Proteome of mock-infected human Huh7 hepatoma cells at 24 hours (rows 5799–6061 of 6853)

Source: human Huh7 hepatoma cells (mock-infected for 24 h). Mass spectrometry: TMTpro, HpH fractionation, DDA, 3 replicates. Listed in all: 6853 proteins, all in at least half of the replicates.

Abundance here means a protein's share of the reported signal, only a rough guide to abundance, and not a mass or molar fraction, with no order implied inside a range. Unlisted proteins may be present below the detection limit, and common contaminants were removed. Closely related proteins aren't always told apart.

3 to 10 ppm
gene_name,protein_name,organism
ABHD5,1-acylglycerol-3-phosphate O-acyltransferase ABHD5,Homo sapiens
ABI2,Abl interactor 2,Homo sapiens
ACTN2,Alpha-actinin-2,Homo sapiens
ACVR1,Activin receptor type-1,Homo sapiens
AGO1,Protein argonaute-1,Homo sapiens
AIRIM,AFG2-interacting ribosome maturation factor,Homo sapiens
ALG14,UDP-N-acetylglucosamine transferase subunit ALG14,Homo sapiens
AMDHD2,N-acetylglucosamine-6-phosphate deacetylase,Homo sapiens
ANK1,Ankyrin-1,Homo sapiens
ANKRD40,Ankyrin repeat domain-containing protein 40,Homo sapiens
ANKS4B,Ankyrin repeat and SAM domain-containing protein 4B,Homo sapiens
AP1S2,AP-1 complex subunit sigma-2,Homo sapiens
AP4B1,AP-4 complex subunit beta-1,Homo sapiens
AP4E1,AP-4 complex subunit epsilon-1,Homo sapiens
AP4S1,AP-4 complex subunit sigma-1,Homo sapiens
APH1A,Gamma-secretase subunit APH-1A,Homo sapiens
ARHGEF17,Rho guanine nucleotide exchange factor 17,Homo sapiens
ARK2N,Protein ARK2N,Homo sapiens
ARNT,Aryl hydrocarbon receptor nuclear translocator,Homo sapiens
ARVCF,Splicing regulator ARVCF,Homo sapiens
ATG101,Autophagy-related protein 101,Homo sapiens
ATG13,Autophagy-related protein 13,Homo sapiens
ATG4B,Cysteine protease ATG4B,Homo sapiens
B4GALT3,"Beta-1,4-galactosyltransferase 3",Homo sapiens
BCL10,B-cell lymphoma/leukemia 10,Homo sapiens
BCL7C,B-cell CLL/lymphoma 7 protein family member C,Homo sapiens
BTBD2,BTB/POZ domain-containing protein 2,Homo sapiens
C4BPA,C4b-binding protein alpha chain,Homo sapiens
C5orf22,UPF0489 protein C5orf22,Homo sapiens
C5orf24,UPF0461 protein C5orf24,Homo sapiens
CAB39L,Calcium-binding protein 39-like,Homo sapiens
CAPN15,Calpain-15,Homo sapiens
CARMIL1,F-actin-uncapping protein LRRC16A,Homo sapiens
CARNMT1,Carnosine N-methyltransferase,Homo sapiens
CASP9,Caspase-9,Homo sapiens
CAVIN1,Caveolae-associated protein 1,Homo sapiens
CCDC174,Coiled-coil domain-containing protein 174,Homo sapiens
CCDC186,Coiled-coil domain-containing protein 186,Homo sapiens
CDC25C,M-phase inducer phosphatase 3,Homo sapiens
CDC7,Cell division cycle 7-related protein kinase,Homo sapiens
CDK17,Cyclin-dependent kinase 17,Homo sapiens
CEP76,Centrosomal protein of 76 kDa,Homo sapiens
CHN2,Beta-chimaerin,Homo sapiens
CHPT1,Cholinephosphotransferase 1,Homo sapiens
CLCN5,H(+)/Cl(-) exchange transporter 5,Homo sapiens
CNNM2,Metal transporter CNNM2,Homo sapiens
CRYL1,Lambda-crystallin homolog,Homo sapiens
DCAF6,DDB1- and CUL4-associated factor 6,Homo sapiens
DCP1B,mRNA-decapping enzyme 1B,Homo sapiens
DICER1,Endoribonuclease Dicer,Homo sapiens
DIS3L,DIS3-like exonuclease 1,Homo sapiens
DKK1,Dickkopf-related protein 1,Homo sapiens
DNLZ,DNL-type zinc finger protein,Homo sapiens
DNM3,Dynamin-3,Homo sapiens
DNMBP,Dynamin-binding protein,Homo sapiens
DNMT3B,DNA (cytosine-5)-methyltransferase 3B,Homo sapiens
DPCD,Protein DPCD,Homo sapiens
DPH6,Diphthine--ammonia ligase,Homo sapiens
DTL,Denticleless protein homolog,Homo sapiens
DTNBP1,Dysbindin,Homo sapiens
EDRF1,Erythroid differentiation-related factor 1,Homo sapiens
ELF1,ETS-related transcription factor Elf-1,Homo sapiens
ELOVL5,Very long chain fatty acid elongase 5,Homo sapiens
ELP5,Elongator complex protein 5,Homo sapiens
EML3,Echinoderm microtubule-associated protein-like 3,Homo sapiens
ERCC5,DNA excision repair protein ERCC-5,Homo sapiens
ERP27,Endoplasmic reticulum resident protein 27,Homo sapiens
ESCO1,N-acetyltransferase ESCO1,Homo sapiens
ETV6,Transcription factor ETV6,Homo sapiens
EVI5,Ecotropic viral integration site 5 protein homolog,Homo sapiens
FAM50B,Protein FAM50B,Homo sapiens
FBXO45,F-box/SPRY domain-containing protein 1,Homo sapiens
FBXO6,F-box only protein 6,Homo sapiens
FBXW8,F-box/WD repeat-containing protein 8,Homo sapiens
FHOD1,FH1/FH2 domain-containing protein 1,Homo sapiens
FN3KRP,Ketosamine-3-kinase,Homo sapiens
FNTB,Protein farnesyltransferase subunit beta,Homo sapiens
FOXO1,Forkhead box protein O1,Homo sapiens
FOXRED2,FAD-dependent oxidoreductase domain-containing protein 2,Homo sapiens
FRMD8,FERM domain-containing protein 8,Homo sapiens
FYN,Tyrosine-protein kinase Fyn,Homo sapiens
GALNS,N-acetylgalactosamine-6-sulfatase,Homo sapiens
GLCCI1,Glucocorticoid-induced transcript 1 protein,Homo sapiens
GLIPR2,Golgi-associated plant pathogenesis-related protein 1,Homo sapiens
GPHN,Gephyrin,Homo sapiens
GPX8,Probable glutathione peroxidase 8,Homo sapiens
GRB14,Growth factor receptor-bound protein 14,Homo sapiens
H2BC21,Histone H2B type 2-E,Homo sapiens
HDAC3,Histone deacetylase 3,Homo sapiens
HEATR6,HEAT repeat-containing protein 6,Homo sapiens
HELZ2,3'-5' exoribonuclease HELZ2,Homo sapiens
HPS3,BLOC-2 complex member HPS3,Homo sapiens
HSD17B8,(3R)-3-hydroxyacyl-CoA dehydrogenase,Homo sapiens
IFI30,Gamma-interferon-inducible lysosomal thiol reductase,Homo sapiens
IGSF8,Immunoglobulin superfamily member 8,Homo sapiens
IMMP2L,Mitochondrial inner membrane protease subunit 2,Homo sapiens
IMUP,Immortalization up-regulated protein,Homo sapiens
INAVA,Innate immunity activator protein,Homo sapiens
INPP5K,Inositol polyphosphate 5-phosphatase K,Homo sapiens
JUN,Transcription factor Jun,Homo sapiens
KALRN,Kalirin,Homo sapiens
KANSL2,KAT8 regulatory NSL complex subunit 2,Homo sapiens
KAT2A,Histone acetyltransferase KAT2A,Homo sapiens
KCMF1,E3 ubiquitin-protein ligase KCMF1,Homo sapiens
KIAA0930,Uncharacterized protein KIAA0930,Homo sapiens
KIF18B,Kinesin-like protein KIF18B,Homo sapiens
KLHL11,Kelch-like protein 11,Homo sapiens
KLHL13,Kelch-like protein 13,Homo sapiens
LAMTOR2,Ragulator complex protein LAMTOR2,Homo sapiens
LCOR,Ligand-dependent corepressor,Homo sapiens
LIMK2,LIM domain kinase 2,Homo sapiens
LPCAT4,Lysophospholipid acyltransferase LPCAT4,Homo sapiens
LRP5,Low-density lipoprotein receptor-related protein 5,Homo sapiens
MALT1,Mucosa-associated lymphoid tissue lymphoma translocation protein 1,Homo sapiens
MED22,Mediator of RNA polymerase II transcription subunit 22,Homo sapiens
MFSD4B,Sodium-dependent glucose transporter 1,Homo sapiens
MFSD9,Major facilitator superfamily domain-containing protein 9,Homo sapiens
MICAL1,[F-actin]-monooxygenase MICAL1,Homo sapiens
MIS12,Protein MIS12 homolog,Homo sapiens
MOB2,MOB kinase activator 2,Homo sapiens
MOCS1,Molybdenum cofactor biosynthesis protein 1,Homo sapiens
MPC1,Mitochondrial pyruvate carrier 1,Homo sapiens
MRPL34,Large ribosomal subunit protein bL34m,Homo sapiens
MT-CO3,Cytochrome c oxidase subunit 3,Homo sapiens
MTMR10,Myotubularin-related protein 10,Homo sapiens
MTMR12,Myotubularin-related protein 12,Homo sapiens
MTMR6,"Phosphatidylinositol-3,5-bisphosphate 3-phosphatase MTMR6",Homo sapiens
MTRF1L,"Peptide chain release factor 1-like, mitochondrial",Homo sapiens
MTSS2,Protein MTSS 2,Homo sapiens
MVP,Major vault protein,Homo sapiens
MYADM,Myeloid-associated differentiation marker,Homo sapiens
MYH6,Myosin-6,Homo sapiens
MYSM1,Deubiquitinase MYSM1,Homo sapiens
MZT2B,Mitotic-spindle organizing protein 2B,Homo sapiens
NCOA3,Nuclear receptor coactivator 3,Homo sapiens
NFIC,Nuclear factor 1 C-type,Homo sapiens
NFX1,Transcriptional repressor NF-X1,Homo sapiens
NLRX1,NLR family member X1,Homo sapiens
NR2F2,COUP transcription factor 2,Homo sapiens
OFD1,Centriole and centriolar satellite protein OFD1,Homo sapiens
ONECUT1,Hepatocyte nuclear factor 6,Homo sapiens
orf8b,ORF8b,Middle East respiratory syndrome-related coronavirus
OSBPL10,Oxysterol-binding protein-related protein 10,Homo sapiens
OTUD5,OTU domain-containing protein 5,Homo sapiens
PAGR1,PAXIP1-associated glutamate-rich protein 1,Homo sapiens
PAQR9,Membrane progestin receptor epsilon,Homo sapiens
PARVB,Beta-parvin,Homo sapiens
PCBD2,Pterin-4-alpha-carbinolamine dehydratase 2,Homo sapiens
PDCD2,Programmed cell death protein 2,Homo sapiens
PDCD2L,Programmed cell death protein 2-like,Homo sapiens
PDGFRB,Platelet-derived growth factor receptor beta,Homo sapiens
PDLIM2,PDZ and LIM domain protein 2,Homo sapiens
PDP2,"[Pyruvate dehydrogenase [acetyl-transferring]]-phosphatase 2, mitochondrial",Homo sapiens
PHF20,PHD finger protein 20,Homo sapiens
PHLDA1,Pleckstrin homology-like domain family A member 1,Homo sapiens
PICK1,PRKCA-binding protein,Homo sapiens
PIK3C2B,Phosphatidylinositol 4-phosphate 3-kinase C2 domain-containing subunit beta,Homo sapiens
PIK3CA,"Phosphatidylinositol 4,5-bisphosphate 3-kinase catalytic subunit alpha isoform",Homo sapiens
PLD2,Phospholipase D2,Homo sapiens
PMM1,Phosphomannomutase 1,Homo sapiens
POLE3,DNA polymerase epsilon subunit 3,Homo sapiens
POLR2L,"DNA-directed RNA polymerases I, II, and III subunit RPABC5",Homo sapiens
POMT2,Protein O-mannosyl-transferase 2,Homo sapiens
POT1,Protection of telomeres protein 1,Homo sapiens
PPIAL4H,Peptidyl-prolyl cis-trans isomerase A-like 4H,Homo sapiens
PPIC,Peptidyl-prolyl cis-trans isomerase C,Homo sapiens
PPM1L,Protein phosphatase 1L,Homo sapiens
PPP1CB,Serine/threonine-protein phosphatase PP1-beta catalytic subunit,Homo sapiens
PPP2R2D,Serine/threonine-protein phosphatase 2A 55 kDa regulatory subunit B delta isoform,Homo sapiens
PPP3CC,Serine/threonine-protein phosphatase 2B catalytic subunit gamma isoform,Homo sapiens
PRDM10,PR domain zinc finger protein 10,Homo sapiens
PRKAB1,5'-AMP-activated protein kinase subunit beta-1,Homo sapiens
PSMG4,Proteasome assembly chaperone 4,Homo sapiens
PTCD2,"Pentatricopeptide repeat-containing protein 2, mitochondrial",Homo sapiens
PTPN3,Tyrosine-protein phosphatase non-receptor type 3,Homo sapiens
RAB37,Ras-related protein Rab-37,Homo sapiens
RAB4B,Ras-related protein Rab-4B,Homo sapiens
RABIF,Guanine nucleotide exchange factor MSS4,Homo sapiens
RAD54B,DNA repair and recombination protein RAD54B,Homo sapiens
RASA2,Ras GTPase-activating protein 2,Homo sapiens
RBMS2,"RNA-binding motif, single-stranded-interacting protein 2",Homo sapiens
REXO1,RNA exonuclease 1 homolog,Homo sapiens
RFT1,Man(5)GlcNAc(2)-PP-dolichol translocation protein RFT1,Homo sapiens
RHBDF2,Inactive rhomboid protein 2,Homo sapiens
RIMOC1,RAB7A-interacting MON1-CCZ1 complex subunit 1,Homo sapiens
RNASEH2C,Ribonuclease H2 subunit C,Homo sapiens
RPP25L,Ribonuclease P protein subunit p25-like protein,Homo sapiens
RPS6KB1,Ribosomal protein S6 kinase beta-1,Homo sapiens
RPS6KB2,Ribosomal protein S6 kinase beta-2,Homo sapiens
RPUSD4,"Pseudouridylate synthase RPUSD4, mitochondrial",Homo sapiens
RTN1,Reticulon-1,Homo sapiens
RWDD4,RWD domain-containing protein 4,Homo sapiens
SCAPER,S phase cyclin A-associated protein in the endoplasmic reticulum,Homo sapiens
SETD7,Histone-lysine N-methyltransferase SETD7,Homo sapiens
SH3D19,SH3 domain-containing protein 19,Homo sapiens
SHH,Sonic hedgehog protein,Homo sapiens
SIKE1,Suppressor of IKBKE 1,Homo sapiens
SKA2,Spindle and kinetochore-associated protein 2,Homo sapiens
SLC12A6,Solute carrier family 12 member 6,Homo sapiens
SLC18B1,MFS-type transporter SLC18B1,Homo sapiens
SLC25A32,Solute carrier family 25 member 32,Homo sapiens
SLC35B3,Adenosine 3'-phospho 5'-phosphosulfate transporter 2,Homo sapiens
SLC38A4,Sodium-coupled neutral amino acid transporter 4,Homo sapiens
SLC6A14,Sodium- and chloride-dependent neutral and basic amino acid transporter B(0+),Homo sapiens
SLC7A11,Cystine/glutamate transporter,Homo sapiens
SLC9A6,Sodium/hydrogen exchanger 6,Homo sapiens
SMARCA2,SWI/SNF-related matrix-associated actin-dependent regulator of chromatin subfamily A member 2,Homo sapiens
SMG6,Telomerase-binding protein EST1A,Homo sapiens
SNCA,Alpha-synuclein,Homo sapiens
SPPL2B,Signal peptide peptidase-like 2B,Homo sapiens
STK3,Serine/threonine-protein kinase 3,Homo sapiens
STK39,STE20/SPS1-related proline-alanine-rich protein kinase,Homo sapiens
SULT1A2,Sulfotransferase 1A2,Homo sapiens
TADA2B,Transcriptional adapter 2-beta,Homo sapiens
TBC1D25,TBC1 domain family member 25,Homo sapiens
TBL1X,F-box-like/WD repeat-containing protein TBL1X,Homo sapiens
TDP1,Tyrosyl-DNA phosphodiesterase 1,Homo sapiens
TDRP,Testis development-related protein,Homo sapiens
TFPT,TCF3 fusion partner,Homo sapiens
THAP12,52 kDa repressor of the inhibitor of the protein kinase,Homo sapiens
THBS4,Thrombospondin-4,Homo sapiens
TMEM131L,Transmembrane protein 131-like,Homo sapiens
TMEM222,Transmembrane protein 222,Homo sapiens
TNRC18,Trinucleotide repeat-containing gene 18 protein,Homo sapiens
TOM1L2,TOM1-like protein 2,Homo sapiens
TRADD,Tumor necrosis factor receptor type 1-associated DEATH domain protein,Homo sapiens
TRAPPC8,Trafficking protein particle complex subunit 8,Homo sapiens
TRIM41,E3 ubiquitin-protein ligase TRIM41,Homo sapiens
TRIO,Triple functional domain protein,Homo sapiens
TRMT2B,tRNA (uracil-5-)-methyltransferase homolog B,Homo sapiens
TRMT44,Probable tRNA (uracil-O(2)-)-methyltransferase,Homo sapiens
TSEN54,tRNA-splicing endonuclease subunit Sen54,Homo sapiens
TSPAN9,Tetraspanin-9,Homo sapiens
TTC7A,Tetratricopeptide repeat protein 7A,Homo sapiens
TUBB8,Tubulin beta-8 chain,Homo sapiens
TUFT1,Tuftelin,Homo sapiens
TXNDC16,Thioredoxin domain-containing protein 16,Homo sapiens
TYK2,Non-receptor tyrosine-protein kinase TYK2,Homo sapiens
USF2,Upstream stimulatory factor 2,Homo sapiens
UXS1,UDP-glucuronic acid decarboxylase 1,Homo sapiens
VMA22,Vacuolar ATPase assembly protein VMA22,Homo sapiens
VPS54,Vacuolar protein sorting-associated protein 54,Homo sapiens
VPS72,Vacuolar protein sorting-associated protein 72 homolog,Homo sapiens
VTI1A,Vesicle transport through interaction with t-SNAREs homolog 1A,Homo sapiens
WBP4,WW domain-binding protein 4,Homo sapiens
WRAP53,Telomerase Cajal body protein 1,Homo sapiens
WWOX,WW domain-containing oxidoreductase,Homo sapiens
XIAP,E3 ubiquitin-protein ligase XIAP,Homo sapiens
YIPF2,Protein YIPF2,Homo sapiens
ZCCHC9,Zinc finger CCHC domain-containing protein 9,Homo sapiens
ZDHHC18,Palmitoyltransferase ZDHHC18,Homo sapiens
ZDHHC7,Palmitoyltransferase ZDHHC7,Homo sapiens
ZFP36L1,mRNA decay activator protein ZFP36L1,Homo sapiens
ZFX,Zinc finger X-chromosomal protein,Homo sapiens
ZFYVE26,Zinc finger FYVE domain-containing protein 26,Homo sapiens
ZNF106,Zinc finger protein 106,Homo sapiens
ZNF143,Zinc finger protein 143,Homo sapiens
ZNF362,Zinc finger protein 362,Homo sapiens
ZNF574,Zinc finger protein 574,Homo sapiens
ZNF652,Zinc finger protein 652,Homo sapiens
ZNF691,Zinc finger protein 691,Homo sapiens
ZNHIT2,Zinc finger HIT domain-containing protein 2,Homo sapiens
ZWINT,Outer kinetochore KNL1 complex subunit ZWINT,Homo sapiens